# MOG (Myelin-oligodendrocyte glycoprotein), Macaca fascicularis

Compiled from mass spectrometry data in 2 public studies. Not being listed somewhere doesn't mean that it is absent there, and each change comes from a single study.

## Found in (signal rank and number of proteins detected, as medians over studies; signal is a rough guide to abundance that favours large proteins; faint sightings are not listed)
  spinal cord	#45 of 5200 (1 study)
  cerebral cortex	#59 of 5300 (1 study)

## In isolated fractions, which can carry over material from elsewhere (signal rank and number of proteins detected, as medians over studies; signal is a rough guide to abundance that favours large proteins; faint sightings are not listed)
  cerebral cortex, synaptosomes	#460 of 7900 (1 study)